**Succinate dehydrogenase [ubiquinone] flavoprotein subunit, mitochondrial (LOC100279930), Zea mays**

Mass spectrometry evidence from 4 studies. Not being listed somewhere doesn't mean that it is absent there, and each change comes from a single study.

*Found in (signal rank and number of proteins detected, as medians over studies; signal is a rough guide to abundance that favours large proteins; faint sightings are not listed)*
leaf; rank 330 of 1400 (2 studies, 54 to 600)
root; rank 380 of 1600 (4 studies, 300 to 550)

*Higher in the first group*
PEG osmotic stress vs control in sensitive line, in leaves of popcorn maize seedlings of the osmotic-sensitive inbred line 1877-3: 1.8x (n=3)